== NAD-dependent epimerase/dehydratase domain-containing protein (LOC123112716), Triticum aestivum ==

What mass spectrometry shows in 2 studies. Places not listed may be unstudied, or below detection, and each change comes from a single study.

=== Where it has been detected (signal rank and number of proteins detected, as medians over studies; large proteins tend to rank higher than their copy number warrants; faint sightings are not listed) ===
• root [no. 680 of 6100 (1 study)]
• leaf [no. 1500 of 4100 (1 study)]

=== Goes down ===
• drought (20% PEG-6000, 8 days) vs control [leaves of hydroponically grown wheat seedlings (cultivar Leningradskaya 6)]: 1.4x (n=3)